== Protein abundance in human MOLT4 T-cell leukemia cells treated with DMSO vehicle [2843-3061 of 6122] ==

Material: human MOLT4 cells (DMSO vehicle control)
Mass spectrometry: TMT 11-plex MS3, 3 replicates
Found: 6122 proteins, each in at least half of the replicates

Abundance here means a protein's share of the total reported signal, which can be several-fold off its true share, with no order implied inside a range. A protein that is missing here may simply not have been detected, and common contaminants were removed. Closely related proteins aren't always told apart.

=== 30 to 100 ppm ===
ABRAXAS2, BRISC complex subunit Abraxas 2
ACBD6, Acyl-CoA-binding domain-containing protein 6
ALG1, Chitobiosyldiphosphodolichol beta-mannosyltransferase
ANKRD17, Ankyrin repeat domain-containing protein 17
ANKRD28, Serine/threonine-protein phosphatase 6 regulatory ankyrin repeat subunit A
ANKRD44, Serine/threonine-protein phosphatase 6 regulatory ankyrin repeat subunit B
AP3S1, AP-3 complex subunit sigma-1
ARFGEF2, Brefeldin A-inhibited guanine nucleotide-exchange protein 2
ARFIP2, Arfaptin-2
ARL2BP, ADP-ribosylation factor-like protein 2-binding protein
ATE1, Arginyl-tRNA--protein transferase 1
ATP5F1E/ATP5F1EP2, ATP synthase F(1) complex subunit epsilon, mitochondrial
ATP6V1F, V-type proton ATPase subunit F
BAX, Apoptosis regulator BAX
BPNT2, Golgi-resident adenosine 3',5'-bisphosphate 3'-phosphatase
C17orf75, Protein Njmu-R1
CAAP1, Caspase activity and apoptosis inhibitor 1
CAMK1D/CAMK1, Calcium/calmodulin-dependent protein kinase type 1D
CBL, E3 ubiquitin-protein ligase CBL
CCDC93, Coiled-coil domain-containing protein 93
CD59, CD59 glycoprotein
CDC23, Cell division cycle protein 23 homolog
CENPU, Centromere protein U
CHUK, Inhibitor of nuclear factor kappa-B kinase subunit alpha
CLIP1, CAP-Gly domain-containing linker protein 1
CNN3, Calponin-3
COX7A2L, Cytochrome c oxidase subunit 7A2-like, mitochondrial
CRLF3, Cytokine receptor-like factor 3
CWC27, Spliceosome-associated protein CWC27 homolog
DARS2, Aspartate--tRNA ligase, mitochondrial
DCP2, m7GpppN-mRNA hydrolase
DDA1, DET1- and DDB1-associated protein 1
DIAPH2, Protein diaphanous homolog 2
DIMT1, Dimethyladenosine transferase
DIS3L2, DIS3-like exonuclease 2
DPH5, Diphthine methyl ester synthase
DPH6, Diphthine--ammonia ligase
EHD4, EH domain-containing protein 4
EIF1AD, Probable RNA-binding protein EIF1AD
EIF2D, Eukaryotic translation initiation factor 2D
EXOC6, Exocyst complex component 6
FUNDC2, FUN14 domain-containing protein 2
GALNT7, N-acetylgalactosaminyltransferase 7
GAMT, Guanidinoacetate N-methyltransferase
GBP4, Guanylate-binding protein 4
GCFC2, Intron Large complex component GCFC2
GCSH, Glycine cleavage system H protein, mitochondrial
GHITM, Growth hormone-inducible transmembrane protein
GNAI3, Guanine nucleotide-binding protein G(i) subunit alpha-3
GPATCH1, G patch domain-containing protein 1
GSE1, Genetic suppressor element 1
GTF2A1, Transcription initiation factor IIA subunit 1
HAUS2, HAUS augmin-like complex subunit 2
HEXIM1, Protein HEXIM1
HIKESHI, Protein Hikeshi
HSBP1, Heat shock factor-binding protein 1
ISG15, Ubiquitin-like protein ISG15
ITSN2, Intersectin-2
JMJD6, Bifunctional arginine demethylase and lysyl-hydroxylase JMJD6
KIF3A, Kinesin-like protein KIF3A
KIN, DNA/RNA-binding protein KIN17
KLC4, Kinesin light chain 4
LAGE3, EKC/KEOPS complex subunit LAGE3
LAMP2, Lysosome-associated membrane glycoprotein 2
LMAN1, Protein ERGIC-53
MAK16, Protein MAK16 homolog
MAP2K3, Dual specificity mitogen-activated protein kinase kinase 3
MAP7D3, MAP7 domain-containing protein 3
MAPK9, Mitogen-activated protein kinase 9
MAX, Protein max
MBD1, Methyl-CpG-binding domain protein 1
MRPL24, Large ribosomal subunit protein uL24m
MRPL28, Large ribosomal subunit protein bL28m
MRPL30, Large ribosomal subunit protein uL30m
MRPL38, Large ribosomal subunit protein mL38
MRPL41, Large ribosomal subunit protein mL41
MRPS28, Small ribosomal subunit protein bS1m
MTCL2, Microtubule cross-linking factor 2
MTHFS, 5-formyltetrahydrofolate cyclo-ligase
N4BP2, NEDD4-binding protein 2
NCBP3, Nuclear cap-binding protein subunit 3
NCSTN, Nicastrin
NDE1, Nuclear distribution protein nudE homolog 1
NDUFA5, NADH dehydrogenase [ubiquinone] 1 alpha subcomplex subunit 5
NDUFA8, NADH dehydrogenase [ubiquinone] 1 alpha subcomplex subunit 8
NDUFB3, NADH dehydrogenase [ubiquinone] 1 beta subcomplex subunit 3
NECAP2, Adaptin ear-binding coat-associated protein 2
NSL1, Kinetochore-associated protein NSL1 homolog
NSMCE1, Non-structural maintenance of chromosomes element 1 homolog
NUDCD2, NudC domain-containing protein 2
NUDT16L1, Tudor-interacting repair regulator protein
NUMB, Protein numb homolog
OGFOD1, Prolyl 3-hydroxylase OGFOD1
PELO, Protein pelota homolog
PEX3, Peroxisomal biogenesis factor 3
PIGU, GPI-anchor transamidase component PIGU
PLIN2, Perilipin-2
PLK1, Serine/threonine-protein kinase PLK1
PPHLN1, Periphilin-1
PPIP5K2, Inositol hexakisphosphate and diphosphoinositol-pentakisphosphate kinase 2
PPP3CB, Serine/threonine-protein phosphatase 2B catalytic subunit beta isoform
PRKAR2B, cAMP-dependent protein kinase type II-beta regulatory subunit
PRPF38A, Pre-mRNA-splicing factor 38A
PUM2, Pumilio homolog 2
RABGGTA, Geranylgeranyl transferase type-2 subunit alpha
RANBP9, Ran-binding protein 9
RECQL5, ATP-dependent DNA helicase Q5
REEP5, Receptor expression-enhancing protein 5
RFTN1, Raftlin
RIOK2, Serine/threonine-protein kinase RIO2
RMND5A, E3 ubiquitin-protein transferase RMND5A
RPUSD2, Pseudouridylate synthase RPUSD2
RSBN1, Lysine-specific demethylase 9
SDHC, Succinate dehydrogenase cytochrome b560 subunit, mitochondrial
SENP1, Sentrin-specific protease 1
SERPINH1, Serpin H1
SHFL, Shiftless antiviral inhibitor of ribosomal frameshifting protein
SLC25A20, Mitochondrial carnitine/acylcarnitine carrier protein
SLC25A22, Mitochondrial glutamate carrier 1
SMG8, Nonsense-mediated mRNA decay factor SMG8
SP3, Transcription factor Sp3
STK17B, Serine/threonine-protein kinase 17B
STRIP1, Striatin-interacting protein 1
STUB1, E3 ubiquitin-protein ligase CHIP
SYNGR2, Synaptogyrin-2
TAF5, Transcription initiation factor TFIID subunit 5
TCF12, Transcription factor 12
TCF20, Transcription factor 20
TIMM13, Mitochondrial import inner membrane translocase subunit Tim13
TLE3, TLE family member 3, transcriptional corepressor
TM9SF3, Transmembrane 9 superfamily member 3
TMED4, Transmembrane emp24 domain-containing protein 4
TMED8, Protein TMED8
TOPBP1, DNA topoisomerase 2-binding protein 1
TOX, Thymocyte selection-associated high mobility group box protein TOX
TSG101, Tumor susceptibility gene 101 protein
UBFD1, Ubiquitin domain-containing protein UBFD1
UQCC2, Ubiquinol-cytochrome c reductase complex assembly factor 2
UROD, Uroporphyrinogen decarboxylase
VPS16, Vacuolar protein sorting-associated protein 16 homolog
VPS26B, Vacuolar protein sorting-associated protein 26B
VPS36, Vacuolar protein-sorting-associated protein 36
WDR11, WD repeat-containing protein 11
YEATS4, YEATS domain-containing protein 4
YTHDC1, YTH domain-containing protein 1
YTHDC2, 3'-5' RNA helicase YTHDC2
ZNF217, Zinc finger protein 217
ZNF22, Zinc finger protein 22
ZNF428, Zinc finger protein 428

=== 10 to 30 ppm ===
ACYP2, Acylphosphatase-2
AGPAT5, 1-acyl-sn-glycerol-3-phosphate acyltransferase epsilon
ALKBH5, RNA demethylase ALKBH5
ARMC8, Armadillo repeat-containing protein 8
ATG7, Ubiquitin-like modifier-activating enzyme ATG7
ATXN2, Ataxin-2
ATXN7L3B, Ataxin-7-like protein 3B
CAST, Calpastatin
CD1C, T-cell surface glycoprotein CD1c
CHMP6, Charged multivesicular body protein 6
CHMP7, Charged multivesicular body protein 7
COG5, Conserved oligomeric Golgi complex subunit 5
COG7, Conserved oligomeric Golgi complex subunit 7
CRIPT, Cysteine-rich PDZ-binding protein
CSRP1, Cysteine and glycine-rich protein 1
DERA, Deoxyribose-phosphate aldolase
ERCC2, General transcription and DNA repair factor IIH helicase subunit XPD
EXOC6B, Exocyst complex component 6B
EXOSC3, Exosome complex component RRP40
GAS7, Growth arrest-specific protein 7
GGPS1, Geranylgeranyl pyrophosphate synthase
GPR107, Protein GPR107
HABP2, Factor VII-activating protease
HDAC7, Histone deacetylase 7
HSD17B11, Estradiol 17-beta-dehydrogenase 11
IFT25, Intraflagellar transport protein 25 homolog
IFT27, Intraflagellar transport protein 27 homolog
INTS14, Integrator complex subunit 14
KCTD18, BTB/POZ domain-containing protein KCTD18
KLC2, Kinesin light chain 2
KNTC1, Kinetochore-associated protein 1
KPNA6, Importin subunit alpha-7
LCLAT1, Lysocardiolipin acyltransferase 1
LRRC20, Leucine-rich repeat-containing protein 20
MCAT, Malonyl-CoA-acyl carrier protein transacylase, mitochondrial
METTL14, N(6)-adenosine-methyltransferase non-catalytic subunit METTL14
MICU1, Calcium uptake protein 1, mitochondrial
MIPEP, Mitochondrial intermediate peptidase
MRPS17, Small ribosomal subunit protein uS17m
MYOM1, Myomesin-1
NDUFB5, NADH dehydrogenase [ubiquinone] 1 beta subcomplex subunit 5, mitochondrial
ORC5, Origin recognition complex subunit 5
PITHD1, PITH domain-containing protein 1
PLGRKT, Plasminogen receptor (KT)
POLR2I, DNA-directed RNA polymerase II subunit RPB9
PRKAR1B, cAMP-dependent protein kinase type I-beta regulatory subunit
RGPD3/RGPD5/RGPD8, RanBP2-like and GRIP domain-containing protein 3
RGS19, Regulator of G-protein signaling 19
RNF113A, E3 ubiquitin-protein ligase RNF113A
RPE, Ribulose-phosphate 3-epimerase
RPL7L1, Ribosomal protein uL30-like
RRAGA/RRAGB, Ras-related GTP-binding protein A
RUFY3, Protein RUFY3
SCLY, Selenocysteine lyase
SMAP1, Stromal membrane-associated protein 1
SPTBN2, Spectrin beta chain, non-erythrocytic 2
TBC1D9B, TBC1 domain family member 9B
TCF3, Transcription factor E2-alpha
THOC7, THO complex subunit 7
TMCO1, Calcium load-activated calcium channel
TMEM214, Transmembrane protein 214
TNPO2, Transportin-2
TONSL, Tonsoku-like protein
TRMT1L, tRNA (guanine(27)-N(2))-dimethyltransferase
UBE2D1/UBE2D4, Ubiquitin-conjugating enzyme E2 D1
UBE2R2, Ubiquitin-conjugating enzyme E2 R2
USP4, Ubiquitin carboxyl-terminal hydrolase 4
VAC14, Protein VAC14 homolog
WDR44, WD repeat-containing protein 44
XPO4, Exportin-4